**Securin-2 (PTTG2) in Homo sapiens [Q9NZH5]**

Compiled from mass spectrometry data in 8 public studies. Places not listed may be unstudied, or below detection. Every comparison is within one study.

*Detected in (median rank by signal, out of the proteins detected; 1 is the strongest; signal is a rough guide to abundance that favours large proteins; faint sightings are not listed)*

  SEM cells; #3900 of 8100 (1 study)
  SH-SY5Y cells; #5100 of 7500 (1 study)

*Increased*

  pitavastatin plus GGPP vs pitavastatin alone, in BRAF-inhibitor resistant cells [human K029A melanoma cells]: 2.4-fold (n=3)
  temozolomide for 21 days vs untreated [human U251 glioblastoma cells under continuous temozolomide treatment]: 1.9-fold (n=5)

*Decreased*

  pitavastatin (24 h) vs DMSO, in BRAF-inhibitor resistant cells [human K029A melanoma cells]: 2.6-fold (n=3)

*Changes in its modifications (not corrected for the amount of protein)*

  S165 phosphorylation (Q9NZH5): activation for 6 h vs unstimulated [human Jurkat T cells]: 1.7-fold lower (n=3)
  S165 phosphorylation (Q9NZH5): DYRK1A(WT)-SFB overexpression vs parental [human RPE-1 retinal pigment epithelial cells]: 14-fold lower (n=4)
  S165 phosphorylation (Q9NZH5): kinase-dead DYRK1A(K188R)-SFB vs wild-type DYRK1A-SFB overexpression [human RPE-1 retinal pigment epithelial cells]: 15-fold higher (n=4)
  S165 phosphorylation (Q9NZH5): LB-100 (4 µM, 12 h) vs untreated [human SW-480 colorectal adenocarcinoma cells]: 1.5-fold higher (n=4)
  S165 phosphorylation (Q9NZH5): 10 µM L41 (72 h) vs untreated [human U251 glioblastoma cells]: 1.8-fold higher (n=4)
  S165 phosphorylation (Q9NZH5): 10 µM ALGERNON (72 h) vs untreated [human U251 glioblastoma cells]: 2.2-fold higher (n=4)
  S165 phosphorylation (Q9NZH5): DYRK1A shRNA vs scramble control, both with doxycycline for 48 h [human U251 glioblastoma cells carrying doxycycline-inducible shRNA]: 2.1-fold higher (n=4)